# Pseudomonas aeruginosa DNA recombination protein RmuC homolog (rmuC)

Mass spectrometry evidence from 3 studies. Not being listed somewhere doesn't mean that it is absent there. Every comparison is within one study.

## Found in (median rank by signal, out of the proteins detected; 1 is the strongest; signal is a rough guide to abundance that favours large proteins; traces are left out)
- cultured cells (Pseudomonas aeruginosa with Pseudomonas phage phiKZ); rank 1100 of 3300 (1 study)
- cultured cells; rank 1800 of 3600 (2 studies, 1100 to 2500)
- cultured cells (Pseudomonas aeruginosa with Pseudomonas phage WCHPA-P1); rank 1900 of 3400 (1 study)